PP_5077, SPOR domain-containing protein in Pseudomonas putida

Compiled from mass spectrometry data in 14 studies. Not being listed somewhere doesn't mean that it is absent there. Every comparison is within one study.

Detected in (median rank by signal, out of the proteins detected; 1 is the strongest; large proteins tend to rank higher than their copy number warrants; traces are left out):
- cultured cells — no. 480 of 2000 (14 studies, middle half 460 to 670)

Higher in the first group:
- 0.2 mM NaF vs no NaF in crcB deletion — Pseudomonas putida KT2440 cells in early exponential growth — 1.6-fold (n=3)

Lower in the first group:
- 1 g/L isoprenol vs glucose — Pseudomonas putida KT2440 wild-type cells carrying plasmid pTE518 — 1.7-fold (n=2)
- 2 g/L isoprenol vs glucose — Pseudomonas putida KT2440 wild-type cells carrying plasmid pTE518 — 2.1-fold (n=2)
- 24 h vs 8 h in deepwell plates — Pseudomonas putida KT2440 engineered strain 2595 — 1.8-fold (n=3)
- 48 h vs 8 h in deepwell plates — Pseudomonas putida KT2440 engineered strain 2595 — 2.1-fold (n=3)
- 24 h vs 8 h in tubes — Pseudomonas putida KT2440 engineered strain 2595 — 2.2-fold (n=3)
- CRISPRi PP_0814+PP_0815+PP_1506 vs control strain — Pseudomonas putida KT2440 CRISPRi strains engineered for isoprenol production — 1.6-fold (n=3)